== Salmo salar atp5a1 – ATP synthase subunit alpha ==

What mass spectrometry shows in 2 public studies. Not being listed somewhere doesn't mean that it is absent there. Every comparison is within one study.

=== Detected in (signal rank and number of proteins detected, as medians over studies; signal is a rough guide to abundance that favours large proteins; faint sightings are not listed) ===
- optic tectum  no. 9 of 9400 (1 study)
- telencephalon  no. 13 of 9700 (1 study)
- cerebellum  no. 13 of 9300 (1 study)
- medulla oblongata  no. 17 of 9100 (1 study)
- pituitary gland  no. 32 of 9400 (1 study)
- skin mucus  no. 160 of 860 (1 study)